Title: 40S ribosomal protein S8 (Rps8), Cavia porcellus [H0UUK1]

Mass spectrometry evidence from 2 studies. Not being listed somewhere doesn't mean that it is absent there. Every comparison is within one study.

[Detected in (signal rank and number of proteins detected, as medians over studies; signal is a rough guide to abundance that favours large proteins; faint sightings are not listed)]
- sclera	rank 830 of 6100 (1 study)
- choroid	rank 1100 of 6700 (1 study)
- retina	rank 1300 of 6600 (1 study)
- cochlea	rank 660 of 1300 (1 study)